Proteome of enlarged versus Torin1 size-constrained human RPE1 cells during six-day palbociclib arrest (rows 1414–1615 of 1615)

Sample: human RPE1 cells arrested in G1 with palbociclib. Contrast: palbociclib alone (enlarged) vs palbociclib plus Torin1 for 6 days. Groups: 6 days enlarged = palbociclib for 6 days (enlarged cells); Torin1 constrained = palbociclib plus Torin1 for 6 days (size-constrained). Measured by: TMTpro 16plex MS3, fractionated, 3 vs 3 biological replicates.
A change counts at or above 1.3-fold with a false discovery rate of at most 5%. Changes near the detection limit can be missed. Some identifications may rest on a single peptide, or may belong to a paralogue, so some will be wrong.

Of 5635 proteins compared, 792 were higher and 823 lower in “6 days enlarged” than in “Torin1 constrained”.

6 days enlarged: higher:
C6orf47 Uncharacterized protein C6orf47 [O95873] — 1.3-fold, 3/3 agree
ACSS2 Acetyl-coenzyme A synthetase, cytoplasmic [Q9NR19] — 1.3-fold, 3/3 agree
RINT1 RAD50-interacting protein 1 [Q6NUQ1] — 1.3-fold, 3/3 agree
ICMT Protein-S-isoprenylcysteine O-methyltransferase [O60725] — 1.3-fold, 3/3 agree
DYNLRB1 Dynein light chain roadblock-type 1 [Q9NP97] — 1.3-fold, 3/3 agree
BZW2 eIF5-mimic protein 1 [Q9Y6E2] — 1.3-fold, 3/3 agree
SLC35B2 Adenosine 3'-phospho 5'-phosphosulfate transporter 1 [Q8TB61] — 1.3-fold, 3/3 agree
PMM1 Phosphomannomutase 1 [Q92871] — 1.3-fold, 3/3 agree
ITGB4 Integrin beta-4 [P16144] — 1.3-fold, 3/3 agree
PPP6R1 Serine/threonine-protein phosphatase 6 regulatory subunit 1 [Q9UPN7] — 1.3-fold, 3/3 agree
EZR Ezrin [P15311] — 1.3-fold, 3/3 agree
COMMD4 COMM domain-containing protein 4 [Q9H0A8] — 1.3-fold, 3/3 agree
PELO Protein pelota homolog [Q9BRX2] — 1.3-fold, 3/3 agree
KATNAL2 Katanin p60 ATPase-containing subunit A-like 2 [Q8IYT4] — 1.3-fold, 3/3 agree
DNAJB6 DnaJ homolog subfamily B member 6 [O75190] — 1.3-fold, 3/3 agree
GSTZ1 Maleylacetoacetate isomerase [O43708] — 1.3-fold, 3/3 agree
DYNC1LI2 Cytoplasmic dynein 1 light intermediate chain 2 [O43237] — 1.3-fold, 3/3 agree
PLEKHM2 Pleckstrin homology domain-containing family M member 2 [Q8IWE5] — 1.3-fold, 3/3 agree
DYNLT3 Dynein light chain Tctex-type 3 [P51808] — 1.3-fold, 3/3 agree
CYB5B Cytochrome b5 type B [O43169] — 1.3-fold, 3/3 agree
UBE2G2 Ubiquitin-conjugating enzyme E2 G2 [P60604] — 1.3-fold, 3/3 agree
MAP2K1 Dual specificity mitogen-activated protein kinase kinase 1 [Q02750] — 1.3-fold, 3/3 agree
PRXL2A Peroxiredoxin-like 2A [Q9BRX8] — 1.3-fold, 3/3 agree
CASP4 Caspase-4 [P49662] — 1.3-fold, 3/3 agree
ABCF2 ATP-binding cassette sub-family F member 2 [Q9UG63] — 1.3-fold, 3/3 agree
CAPZA1 F-actin-capping protein subunit alpha-1 [P52907] — 1.3-fold, 3/3 agree
KIF3B Kinesin-like protein KIF3B [O15066] — 1.3-fold, 3/3 agree
SQSTM1 Sequestosome-1 [Q13501] — 1.3-fold, 3/3 agree
KIF3A Kinesin-like protein KIF3A [Q9Y496] — 1.3-fold, 3/3 agree
PPCS Phosphopantothenate--cysteine ligase [Q9HAB8] — 1.3-fold, 3/3 agree
RRM2B Ribonucleoside-diphosphate reductase subunit M2 B [Q7LG56] — 1.3-fold, 3/3 agree
FHOD1 FH1/FH2 domain-containing protein 1 [Q9Y613] — 1.3-fold, 3/3 agree
DPP3 Dipeptidyl peptidase 3 [Q9NY33] — 1.3-fold, 3/3 agree
ETFDH Electron transfer flavoprotein-ubiquinone oxidoreductase, mitochondrial [Q16134] — 1.3-fold, 3/3 agree
TXNDC9 Thioredoxin domain-containing protein 9 [O14530] — 1.3-fold, 3/3 agree
ASL Argininosuccinate lyase [P04424] — 1.3-fold, 3/3 agree
AKAP10 A-kinase anchor protein 10, mitochondrial [O43572] — 1.3-fold, 3/3 agree
HSPA4L Heat shock 70 kDa protein 4L [O95757] — 1.3-fold, 3/3 agree
TTC9C Tetratricopeptide repeat protein 9C [Q8N5M4] — 1.3-fold, 3/3 agree
UBE2O (E3-independent) E2 ubiquitin-conjugating enzyme [Q9C0C9] — 1.3-fold, 3/3 agree
ADISSP Adipose-secreted signaling protein [Q9GZN8] — 1.3-fold, 3/3 agree
JPT1 Jupiter microtubule associated homolog 1 [Q9UK76] — 1.3-fold, 3/3 agree
AP2B1 AP-2 complex subunit beta [P63010] — 1.3-fold, 3/3 agree
FNBP1 Formin-binding protein 1 [Q96RU3] — 1.3-fold, 3/3 agree
ELP5 Elongator complex protein 5 [Q8TE02] — 1.3-fold, 3/3 agree
PARP14 Protein mono-ADP-ribosyltransferase PARP14 [Q460N5] — 1.3-fold, 3/3 agree
MAN1A1 Mannosyl-oligosaccharide 1,2-alpha-mannosidase IA [P33908] — 1.3-fold, 3/3 agree
ACAP2 Arf-GAP with coiled-coil, ANK repeat and PH domain-containing protein 2 [Q15057] — 1.3-fold, 3/3 agree
STUB1 E3 ubiquitin-protein ligase CHIP [Q9UNE7] — 1.3-fold, 3/3 agree
TUBB3 Tubulin beta-3 chain [Q13509] — 1.3-fold, 3/3 agree
KATNAL1 Katanin p60 ATPase-containing subunit A-like 1 [Q9BW62] — 1.3-fold, 3/3 agree
UBE2V2 Ubiquitin-conjugating enzyme E2 variant 2 [Q15819] — 1.3-fold, 3/3 agree
SURF4 Surfeit locus protein 4 [O15260] — 1.3-fold, 3/3 agree
HIF1AN Hypoxia-inducible factor 1-alpha inhibitor [Q9NWT6] — 1.3-fold, 3/3 agree
LARP6 La-related protein 6 [Q9BRS8] — 1.3-fold, 3/3 agree
DNAJC3 DnaJ homolog subfamily C member 3 [Q13217] — 1.3-fold, 3/3 agree
GALM Galactose mutarotase [Q96C23] — 1.3-fold, 3/3 agree
PPM1F Protein phosphatase 1F [P49593] — 1.3-fold, 3/3 agree
CASP2 Caspase-2 [P42575] — 1.3-fold, 3/3 agree
ZNF330 Zinc finger protein 330 [Q9Y3S2] — 1.3-fold, 3/3 agree
GIPC1 PDZ domain-containing protein GIPC1 [O14908] — 1.3-fold, 3/3 agree
SH3GL1 Endophilin-A2 [Q99961] — 1.3-fold, 3/3 agree
MARK3 MAP/microtubule affinity-regulating kinase 3 [P27448] — 1.3-fold, 3/3 agree
RAB27A Ras-related protein Rab-27A [P51159] — 1.3-fold, 3/3 agree
TSC2 Tuberin [P49815] — 1.3-fold, 3/3 agree
PLA2G4A Cytosolic phospholipase A2 [P47712] — 1.3-fold, 3/3 agree
NAPG Gamma-soluble NSF attachment protein [Q99747] — 1.3-fold, 3/3 agree
RPA3 Replication protein A 14 kDa subunit [P35244] — 1.3-fold, 3/3 agree
AUP1 Lipid droplet-regulating VLDL assembly factor AUP1 [Q9Y679] — 1.3-fold, 3/3 agree
UBE4A Ubiquitin conjugation factor E4 A [Q14139] — 1.3-fold, 3/3 agree
ESYT1 Extended synaptotagmin-1 [Q9BSJ8] — 1.3-fold, 3/3 agree
OSBPL11 Oxysterol-binding protein-related protein 11 [Q9BXB4] — 1.3-fold, 3/3 agree
HACD2 Very-long-chain (3R)-3-hydroxyacyl-CoA dehydratase 2 [Q6Y1H2] — 1.3-fold, 3/3 agree
ALDH18A1 Delta-1-pyrroline-5-carboxylate synthase [P54886] — 1.3-fold, 3/3 agree
RAB8A Ras-related protein Rab-8A [P61006] — 1.3-fold, 3/3 agree
EFL1 Elongation factor-like GTPase 1 [Q7Z2Z2] — 1.3-fold, 3/3 agree
RAB11B Ras-related protein Rab-11B [Q15907] — 1.3-fold, 3/3 agree
ARHGEF10 Rho guanine nucleotide exchange factor 10 [O15013] — 1.3-fold, 3/3 agree
SHFL Shiftless antiviral inhibitor of ribosomal frameshifting protein [Q9NUL5] — 1.3-fold, 3/3 agree
CERT1 Ceramide transfer protein [Q9Y5P4] — 1.3-fold, 3/3 agree
GPR107 Protein GPR107 [Q5VW38] — 1.3-fold, 3/3 agree
DHRS1 Dehydrogenase/reductase SDR family member 1 [Q96LJ7] — 1.3-fold, 3/3 agree
ANXA2P2 Putative annexin A2-like protein [A6NMY6] — 1.3-fold, 3/3 agree
ABHD16A Phosphatidylserine lipase ABHD16A [O95870] — 1.3-fold, 3/3 agree
EEF1B2 Elongation factor 1-beta [P24534] — 1.3-fold, 3/3 agree
PHPT1 14 kDa phosphohistidine phosphatase [Q9NRX4] — 1.3-fold, 3/3 agree

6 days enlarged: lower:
SMU1 WD40 repeat-containing protein SMU1 [Q2TAY7] — 1.3-fold, 3/3 agree
NUMBL Numb-like protein [Q9Y6R0] — 1.3-fold, 3/3 agree
MOCS3 Adenylyltransferase and sulfurtransferase MOCS3 [O95396] — 1.3-fold, 3/3 agree
NCL Nucleolin [P19338] — 1.3-fold, 3/3 agree
HMGN3 High mobility group nucleosome-binding domain-containing protein 3 [Q15651] — 1.3-fold, 3/3 agree
TFIP11 Tuftelin-interacting protein 11 [Q9UBB9] — 1.3-fold, 3/3 agree
NCBP2 Nuclear cap-binding protein subunit 2 [P52298] — 1.3-fold, 3/3 agree
IMP3 U3 small nucleolar ribonucleoprotein protein IMP3 [Q9NV31] — 1.3-fold, 3/3 agree
NELFB Negative elongation factor B [Q8WX92] — 1.3-fold, 3/3 agree
ACY1 Aminoacylase-1 [Q03154] — 1.3-fold, 3/3 agree
MRPL24 Large ribosomal subunit protein uL24m [Q96A35] — 1.3-fold, 3/3 agree
GNL3L Guanine nucleotide-binding protein-like 3-like protein [Q9NVN8] — 1.3-fold, 3/3 agree
MGRN1 E3 ubiquitin-protein ligase MGRN1 [O60291] — 1.3-fold, 3/3 agree
CCNY Cyclin-Y [Q8ND76] — 1.3-fold, 3/3 agree
ZC3H18 Zinc finger CCCH domain-containing protein 18 [Q86VM9] — 1.3-fold, 3/3 agree
FHL2 Four and a half LIM domains protein 2 [Q14192] — 1.3-fold, 3/3 agree
MTPAP Poly(A) RNA polymerase, mitochondrial [Q9NVV4] — 1.3-fold, 3/3 agree
ANTXR1 Anthrax toxin receptor 1 [Q9H6X2] — 1.3-fold, 3/3 agree
DMAC2 Distal membrane-arm assembly complex protein 2 [Q9NW81] — 1.3-fold, 3/3 agree
RAPGEF2 Rap guanine nucleotide exchange factor 2 [Q9Y4G8] — 1.3-fold, 3/3 agree
CTCF Transcriptional repressor CTCF [P49711] — 1.3-fold, 3/3 agree
WDR12 Ribosome biogenesis protein WDR12 [Q9GZL7] — 1.3-fold, 3/3 agree
TCEA1 Transcription elongation factor A protein 1 [P23193] — 1.3-fold, 3/3 agree
CCN1 CCN family member 1 [O00622] — 1.3-fold, 3/3 agree
SAFB Scaffold attachment factor B1 [Q15424] — 1.3-fold, 3/3 agree
SNW1 SNW domain-containing protein 1 [Q13573] — 1.3-fold, 3/3 agree
ACTL6A Actin-like protein 6A [O96019] — 1.3-fold, 3/3 agree
CCDC90B Coiled-coil domain-containing protein 90B, mitochondrial [Q9GZT6] — 1.3-fold, 3/3 agree
AFG3L2 Mitochondrial inner membrane m-AAA protease component AFG3L2 [Q9Y4W6] — 1.3-fold, 3/3 agree
RBMS1 RNA-binding motif, single-stranded-interacting protein 1 [P29558] — 1.3-fold, 3/3 agree
NELFE Negative elongation factor E [P18615] — 1.3-fold, 3/3 agree
ARHGEF40 Rho guanine nucleotide exchange factor 40 [Q8TER5] — 1.3-fold, 3/3 agree
MAD1L1 Mitotic spindle assembly checkpoint protein MAD1 [Q9Y6D9] — 1.3-fold, 3/3 agree
FOXP1 Forkhead box protein P1 [Q9H334] — 1.3-fold, 3/3 agree
TTC28 Tetratricopeptide repeat protein 28 [Q96AY4] — 1.3-fold, 3/3 agree
ATPAF2 ATP synthase mitochondrial F1 complex assembly factor 2 [Q8N5M1] — 1.3-fold, 3/3 agree
SYMPK Symplekin [Q92797] — 1.3-fold, 3/3 agree
JUP Junction plakoglobin [P14923] — 1.3-fold, 3/3 agree
KSR1 Kinase suppressor of Ras 1 [Q8IVT5] — 1.3-fold, 3/3 agree
KIAA0319L Dyslexia-associated protein KIAA0319-like protein [Q8IZA0] — 1.3-fold, 3/3 agree
ACTA2 Actin, aortic smooth muscle [P62736] — 1.3-fold, 3/3 agree
SEPTIN10 Septin-10 [Q9P0V9] — 1.3-fold, 3/3 agree
MRPS12 Small ribosomal subunit protein uS12m [O15235] — 1.3-fold, 3/3 agree
EIF4A3 Eukaryotic initiation factor 4A-III [P38919] — 1.3-fold, 3/3 agree
POLB DNA polymerase beta [P06746] — 1.3-fold, 3/3 agree
MAT2B Methionine adenosyltransferase 2 subunit beta [Q9NZL9] — 1.3-fold, 3/3 agree
TRIR Telomerase RNA component interacting RNase [Q9BQ61] — 1.3-fold, 3/3 agree
SPOUT1 28S rRNA (uridine-N(3))-methyltransferase [Q5T280] — 1.3-fold, 3/3 agree
MPHOSPH6 M-phase phosphoprotein 6 [Q99547] — 1.3-fold, 3/3 agree
AURKAIP1 Small ribosomal subunit protein mS38 [Q9NWT8] — 1.3-fold, 3/3 agree
TPR Nucleoprotein TPR [P12270] — 1.3-fold, 3/3 agree
POLR1G DNA-directed RNA polymerase I subunit RPA34 [O15446] — 1.3-fold, 3/3 agree
WDR46 WD repeat-containing protein 46 [O15213] — 1.3-fold, 3/3 agree
MT2A Metallothionein-2 [P02795] — 1.3-fold, 3/3 agree
FUT11 GDP-fucose protein O-fucosyltransferase 4 [Q495W5] — 1.3-fold, 3/3 agree
SF1 Splicing factor 1 [Q15637] — 1.3-fold, 3/3 agree
PCNT Pericentrin [O95613] — 1.3-fold, 3/3 agree
PRPF40A Pre-mRNA-processing factor 40 homolog A [O75400] — 1.3-fold, 3/3 agree
PUM3 Pumilio homolog 3 [Q15397] — 1.3-fold, 3/3 agree
SNX12 Sorting nexin-12 [Q9UMY4] — 1.3-fold, 3/3 agree
CNBP CCHC-type zinc finger nucleic acid binding protein [P62633] — 1.3-fold, 3/3 agree
VASP Vasodilator-stimulated phosphoprotein [P50552] — 1.3-fold, 3/3 agree
KHDRBS1 KH domain-containing, RNA-binding, signal transduction-associated protein 1 [Q07666] — 1.3-fold, 3/3 agree
SREK1 Splicing regulatory glutamine/lysine-rich protein 1 [Q8WXA9] — 1.3-fold, 3/3 agree
PCNP PEST proteolytic signal-containing nuclear protein [Q8WW12] — 1.3-fold, 3/3 agree
HDAC6 Protein deacetylase HDAC6 [Q9UBN7] — 1.3-fold, 3/3 agree
MED23 Mediator of RNA polymerase II transcription subunit 23 [Q9ULK4] — 1.3-fold, 3/3 agree
SSB Lupus La protein [P05455] — 1.3-fold, 3/3 agree
PTPRG Receptor-type tyrosine-protein phosphatase gamma [P23470] — 1.3-fold, 3/3 agree
SNRPD2 Small nuclear ribonucleoprotein Sm D2 [P62316] — 1.3-fold, 3/3 agree
CLASRP CLK4-associating serine/arginine rich protein [Q8N2M8] — 1.3-fold, 3/3 agree
XAB2 Pre-mRNA-splicing factor SYF1 [Q9HCS7] — 1.3-fold, 3/3 agree
PRPF19 Pre-mRNA-processing factor 19 [Q9UMS4] — 1.3-fold, 3/3 agree
MTHFD1L Monofunctional C1-tetrahydrofolate synthase, mitochondrial [Q6UB35] — 1.3-fold, 3/3 agree
UTP15 U3 small nucleolar RNA-associated protein 15 homolog [Q8TED0] — 1.3-fold, 3/3 agree
RBMX RNA-binding motif protein, X chromosome [P38159] — 1.3-fold, 3/3 agree
NDC1 Nucleoporin NDC1 [Q9BTX1] — 1.3-fold, 3/3 agree
WDR33 pre-mRNA 3' end processing protein WDR33 [Q9C0J8] — 1.3-fold, 3/3 agree
SMNDC1 Survival of motor neuron-related-splicing factor 30 [O75940] — 1.3-fold, 3/3 agree
DIMT1 Dimethyladenosine transferase [Q9UNQ2] — 1.3-fold, 3/3 agree
PDP1 [Pyruvate dehydrogenase [acetyl-transferring]]-phosphatase 1, mitochondrial [Q9P0J1] — 1.3-fold, 3/3 agree
LAS1L Ribosomal biogenesis protein LAS1L [Q9Y4W2] — 1.3-fold, 3/3 agree
SAE1 SUMO-activating enzyme subunit 1 [Q9UBE0] — 1.3-fold, 3/3 agree
FZD2 Frizzled-2 [Q14332] — 1.3-fold, 3/3 agree
GNAI3 Guanine nucleotide-binding protein G(i) subunit alpha-3 [P08754] — 1.3-fold, 3/3 agree
LSM14A Protein LSM14 homolog A [Q8ND56] — 1.3-fold, 3/3 agree
PPP1R13L RelA-associated inhibitor [Q8WUF5] — 1.3-fold, 3/3 agree
HNRNPM Heterogeneous nuclear ribonucleoprotein M [P52272] — 1.3-fold, 3/3 agree
PPM1A Protein phosphatase 1A [P35813] — 1.3-fold, 3/3 agree
ABLIM3 Actin-binding LIM protein 3 [O94929] — 1.3-fold, 3/3 agree
CPSF2 Cleavage and polyadenylation specificity factor subunit 2 [Q9P2I0] — 1.3-fold, 3/3 agree
NIPSNAP1 Protein NipSnap homolog 1 [Q9BPW8] — 1.3-fold, 3/3 agree
CCAR1 Cell division cycle and apoptosis regulator protein 1 [Q8IX12] — 1.3-fold, 3/3 agree
FNBP4 Formin-binding protein 4 [Q8N3X1] — 1.3-fold, 3/3 agree
SRSF7 Serine/arginine-rich splicing factor 7 [Q16629] — 1.3-fold, 3/3 agree
NUDT19 Acyl-coenzyme A diphosphatase NUDT19 [A8MXV4] — 1.3-fold, 3/3 agree
SNRNP200 U5 small nuclear ribonucleoprotein 200 kDa helicase [O75643] — 1.3-fold, 3/3 agree
FDXR NADPH:adrenodoxin oxidoreductase, mitochondrial [P22570] — 1.3-fold, 3/3 agree
CALD1 Caldesmon [Q05682] — 1.3-fold, 3/3 agree
GALE UDP-glucose 4-epimerase [Q14376] — 1.3-fold, 3/3 agree
NT5C3A Cytosolic 5'-nucleotidase 3A [Q9H0P0] — 1.3-fold, 3/3 agree
SRSF6 Serine/arginine-rich splicing factor 6 [Q13247] — 1.3-fold, 3/3 agree
TMEM126A Transmembrane protein 126A [Q9H061] — 1.3-fold, 3/3 agree
ZC3H13 Zinc finger CCCH domain-containing protein 13 [Q5T200] — 1.3-fold, 3/3 agree
RMDN1 Regulator of microtubule dynamics protein 1 [Q96DB5] — 1.3-fold, 3/3 agree
MFAP1 Microfibrillar-associated protein 1 [P55081] — 1.3-fold, 3/3 agree
EHD4 EH domain-containing protein 4 [Q9H223] — 1.3-fold, 3/3 agree
CBX1 Chromobox protein homolog 1 [P83916] — 1.3-fold, 3/3 agree
PHF5A PHD finger-like domain-containing protein 5A [Q7RTV0] — 1.3-fold, 3/3 agree
TASOR Protein TASOR [Q9UK61] — 1.3-fold, 3/3 agree
DDX39B Spliceosome RNA helicase DDX39B [Q13838] — 1.3-fold, 3/3 agree
MYG1 MYG1 exonuclease [Q9HB07] — 1.3-fold, 3/3 agree
CD44 CD44 antigen [P16070] — 1.3-fold, 3/3 agree
DPF2 Zinc finger protein ubi-d4 [Q92785] — 1.3-fold, 3/3 agree
TMEM201 Transmembrane protein 201 [Q5SNT2] — 1.3-fold, 3/3 agree
RAB27B Ras-related protein Rab-27B [O00194] — 1.3-fold, 3/3 agree